# Homo sapiens EFCAB14 EF-hand calcium-binding domain-containing protein 14

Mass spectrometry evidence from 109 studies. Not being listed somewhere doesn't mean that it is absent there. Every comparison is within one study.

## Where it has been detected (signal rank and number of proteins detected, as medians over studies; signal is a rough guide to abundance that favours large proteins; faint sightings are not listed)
- patient-derived tumoroids — #600 of 6600 (1 study)
- urine — #540 of 2000 (5 studies, 440 to 810)
- cerebrospinal fluid — #510 of 1100 (9 studies, middle half 420 to 530)
- sperm — #1200 of 4500 (6 studies, 900 to 2700)
- sweat — #620 of 920 (2 studies, 610 to 640)
- amniotic fluid — #940 of 1800 (1 study)
- proximal tubular epithelial cells — #2200 of 6400 (1 study)
- COR-L24 cells — #2700 of 8500 (1 study)
- iPSC-derived endothelial cells — #3200 of 6700 (1 study)
- JJN-3 cells — #3600 of 8400 (1 study)
- cardiac endothelial cells — #3600 of 8400 (1 study)
- SK-MEL-28 cells — #4100 of 11000 (1 study)
- iPSC-derived cardioids — #2700 of 4600 (1 study)
- Flp-In T-REx 293 cells — #3700 of 8300 (1 study)
- keratinocytes — #3000 of 4900 (1 study)
- colon organoids — #3600 of 6800 (1 study)
- endothelial colony forming cells — #4000 of 8300 (1 study)
- iPSC-derived dopaminergic neurons — #4100 of 8800 (1 study)
- prostate cancer organoids — #3800 of 7100 (1 study)
- skin organoid epidermis — #3900 of 7100 (1 study)
- BT-20 cells — #4300 of 8100 (1 study)
- trophectoderm-like cells — #4400 of 8600 (1 study)
- PC-3 cells — #4600 of 9000 (1 study)
- N/TERT-1 keratinocytes — #4000 of 6900 (1 study)
- Ewing sarcoma cells — #4100 of 7300 (1 study)
- iPSC-derived cardiomyocytes — #5100 of 11000 (1 study)
- NCI-H660 cells — #4800 of 9500 (1 study)
- iPSC-derived macrophages — #4800 of 9100 (1 study)
- dermal fibroblasts — #4200 of 7200 (2 studies, 4000 to 4500)
- fibroblasts (Homo sapiens with Human betaherpesvirus 5) — #4200 of 6900 (1 study)
- LNCaP AI cells — #4100 of 6700 (1 study)
- OV231 cells — #4300 of 7200 (1 study)
- Ishikawa cells — #4300 of 6800 (1 study)
- NCI-H929 cells — #4900 of 8500 (1 study)
- KYSE-270 cells — #4900 of 8300 (1 study)
- OVCAR-3 cells — #4600 of 7300 (1 study)
- MDA-MB-468 cells — #5700 of 11000 (1 study)
- SU.86.86 cells — #4900 of 7900 (1 study)
- HEK293 cells — #5000 of 8100 (4 studies, 2400 to 6600)
- HUVEC — #4700 of 7300 (2 studies, 3800 to 5700)
- Huh7 cells — #5500 of 9800 (3 studies, 4500 to 6300)
- blood outgrowth endothelial cells — #5100 of 8300 (1 study)
- hESC-derived organoids — #4800 of 7200 (1 study)
- 1321N1 cells — #5900 of 11000 (1 study)
- HAP1 cells — #4900 of 7100 (3 studies, 4700 to 5200)
- lung endothelial cells — #5400 of 8500 (1 study)
- A549 cells (Homo sapiens with Influenza A virus) — #5400 of 8600 (1 study)
- kidney endothelial cells — #5400 of 8500 (1 study)
- LNCaP cells — #5700 of 8800 (1 study)
- MDA-MB-231 cells — #5800 of 9300 (4 studies, 3300 to 6000)
- colorectal tumor — #6000 of 10000 (1 study)
- ARPE-19 cells — #5500 of 8300 (1 study)
- RC-K8 cells — #5400 of 7800 (1 study)
- prostate cancer cells — #6000 of 9600 (1 study)
- ovarian tumor — #5800 of 8900 (1 study)
- DLD-1 cells — #5800 of 8900 (3 studies, 2800 to 6000)
- head and neck squamous cell carcinoma tumor — #5900 of 9200 (1 study)
- T-REx-293 cells — #5800 of 8900 (1 study)
- HT-1080 cells — #5800 of 8900 (1 study)
- SW1463 cells — #5800 of 8600 (1 study)
- PANC-1 cells — #5800 of 8500 (2 studies, 5600 to 5900)
- HT-29 cells — #6100 of 9400 (2 studies, 6100 to 6200)
- D283 Med cells — #6500 of 9600 (1 study)
- LS180 cells — #7500 of 11000 (1 study)

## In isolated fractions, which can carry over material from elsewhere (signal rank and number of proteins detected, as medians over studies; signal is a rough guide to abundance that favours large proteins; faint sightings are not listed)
- plasma cells, cell surface — #890 of 3500 (1 study)
- metastatic melanoma tissue, extracellular vesicles — #1500 of 6000 (1 study)
- A549 cells, late endosomes (Homo sapiens with Influenza A virus) — #1700 of 7200 (1 study)
- A549 cells, early endosomes (Homo sapiens with Influenza A virus) — #2100 of 7400 (1 study)

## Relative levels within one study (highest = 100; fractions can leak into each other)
- HCC70 cells 100, HCC1569 cells 92, HCC1187 cells 71, SK-BR-3 cells 71, down to LCC2 cells 43
- SUM185PE cells 100, MDA-MB-468 cells 87, HCC2157 cells 76, HCC1937 cells 67, down to HCC1599 cells 48
- COR-L24 cells 100, KYSE-270 cells 24, SU.86.86 cells 21, TT cells 6

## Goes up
- extracellular vesicles isolated from human amniotic fluid | term vs second trimester gestation | 3.5× (n=6)
- embryoid bodies differentiated from human HS980 embryonic stem cells vs human HS980 embryonic stem cells | embryoid body differentiation vs undifferentiated stem cells | 1.6× (n=3)
- human HFFF-TERT fibroblasts, cell-surface glycoprotein enrichment | vaccinia virus infection (18 h) vs mock | 2.7× (n=2)
- human Huh7 hepatoma cells | 10 mM FAC vs untreated | 1.6× (n=4)
- human Huh7 hepatoma cells | 10 mM FAC with copper vs untreated | 1.5× (n=4)
- proliferative early-passage human IMR90 lung fibroblasts | DMAG-17 (3 days) vs untreated | 2.3× (n=3)
- human iPSC-derived endothelial cells vs human induced pluripotent stem cells | iPSC-derived endothelial cells (day 21) vs undifferentiated iPSCs | 3.3× (n=3)
- human induced pluripotent stem cells differentiated into keratinocytes in culture | day 17 of differentiation vs day 0 | 2.1× (n=5)
- human Ff-I01 iPSCs differentiated into hepatocyte-like cells in 2D culture | day 7 of differentiation vs day 0 iPSCs | 5.5× (n=3)
- human Ff-I01 iPSCs differentiated into hepatocyte-like cells in 2D culture | day 9 of differentiation vs day 0 iPSCs | 3.9× (n=3)
- human Ff-I01 iPSCs differentiated into hepatocyte-like cells in 2D culture | day 11 of differentiation vs day 0 iPSCs | 3× (n=3)
- human Ff-I01 iPSCs differentiated into hepatocyte-like cells in 2D culture | day 13 of differentiation vs day 0 iPSCs | 3.6× (n=3); this study has 2 more such comparisons
- lysosomes isolated by Lyso-IP from human K562 CRISPRi cells (total lysosomal extract) | ATP6V1E1 knockdown vs non-targeting control | 2.9× (n=3)
- human LNCaP cells grown in charcoal-stripped serum medium | 10 nM R1881 vs ethanol vehicle | 2.1× (n=3)
- human OCI-Ly18 diffuse large B cell lymphoma cells | EZH2 inhibitor vs DMSO | 2.3× (n=4)
- human PaTu-8902 pancreatic cancer cells | 500 nM brequinar (7 days) vs DMSO | 1.5× (n=3)
- human PaTu-8988T pancreatic cancer cells | 5 uM brequinar (24 h) vs DMSO | 1.7× (n=3)
- human ReNcell neural stem cells differentiated into neurons | day 3 vs day 0 of neuronal induction, 2D culture | 1.5× (n=2)
- human ReNcell neural stem cells differentiated into neurons | day 8 vs day 0 of neuronal induction, 2D culture | 1.4× (n=2)
- human ReNcell neural stem cells differentiated into neurons | day 18 vs day 0 of neuronal induction, 2D culture | 1.4× (n=2)
- human ReNcell neural stem cells differentiated into neurons | day 18 vs day 0 of neuronal induction, 3D culture | 1.3× (n=2)
- human SH-SY5Y neuroblastoma cells | differentiation for 10 days vs undifferentiated, wild type | 2× (n=3)
- human SU-DHL-6 diffuse large B cell lymphoma cells | DOT1L inhibitor plus EZH2 inhibitor vs DMSO | 1.5× (n=4)

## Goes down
- human Calu-3 cells | SARS-CoV-2 infection (24 h) vs mock | 1.9× (n=3)
- human Calu-3 lung adenocarcinoma cells | alpha variant SARS-CoV-2 (3 days) vs not infected | 1.4× (n=3)
- human clear cell renal cell carcinoma (ccRCC) cell line cells | STBD1 siRNA knockdown vs control siRNA | 1.6× (n=3)
- cerebrospinal fluid from human patients | subarachnoid hemorrhage vs control | 1.9× (n=4)
- human HEK293 cells | COX6B1 knockout vs wild type | 2× (n=3)
- proliferative early-passage human IMR90 lung fibroblasts | Inflachromene (5 days) vs untreated | 2.1× (n=3)
- H9 human embryonic stem cells differentiating into induced neurons by NGN2 induction | day 8 vs day 0 of neuronal differentiation | 1.3× (n=2)
- human iPSC-derived cells carrying doxycycline-inducible NGN2, cultured feeder-free | day 7 of neuronal induction vs undifferentiated iPSCs | quantified only in iPSC (n=3)
- human iPSC-derived cells carrying doxycycline-inducible NGN2, cultured feeder-free | day 14 of neuronal induction vs undifferentiated iPSCs | quantified only in iPSC (n=3)
- human induced pluripotent stem cells 201B7 vs human dermal fibroblasts HDF1388 in culture | iPSC 201B7 vs parental dermal fibroblasts | 7× (n=3)
- serum-free culture medium of human MDA-MB-231 breast cancer cells | palbociclib (7 days) vs DMSO | 1.6× (n=3)
- human NCI-H1944 lung adenocarcinoma cells | IFN-γ (48 h) vs no IFN-γ, both with negative control siRNA | 1.3× (n=3)
- human WI-38 fibroblast cells | aging vs control | 1.8×

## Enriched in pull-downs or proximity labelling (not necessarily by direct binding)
- streptavidin pull-downs of surface proximity-biotinylated proteins from human BLM melanoma cells | anti-PD-L1 proximity biotinylation pull-down vs IgG1 isotype control | 3.1× (n=3)
- cell surface of human 293T cells | biotinylated glycoproteins vs non-biotinylated background, parental cells | quantified only in PAR surface (n=4)
- acyl-biotin exchange pull-downs from human HEK293T cells | with hydroxylamine vs without hydroxylamine | quantified only in with hydroxylamine (n=2)
- StcE E447D mucin pull-downs from human OVCAR-3 ovarian cancer cell lysate vs human OVCAR-3 ovarian cancer cell lysate | StcE E447D pull-down vs unenriched lysate | 210× (n=3)
- StcE E447D mucin pull-downs from human SK-BR-3 breast cancer cell lysate vs human SK-BR-3 breast cancer cell lysate | StcE E447D pull-down vs unenriched lysate | 840× (n=3)
- BioID proximity-labelled proteins from human T-REx HEK293 cells | Env BioID vs negative control | 8× (n=4)

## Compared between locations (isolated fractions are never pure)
- Homo sapiens cerebrospinal fluid | extracellular vesicles vs input CSF | 2.2× lower (n=2, technical repeats)
- Homo sapiens | HUVECs vs iPSCs | 2.6× higher (n=3)

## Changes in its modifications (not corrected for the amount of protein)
- S17 phosphorylation (O75071): human MIA PaCa-2 cells | 10% serum (10 min) vs untreated | 16× higher (n=4)
- S17 phosphorylation (O75071): human ML-1 cells | 10% serum (10 min) vs untreated | 2.1× lower (n=4)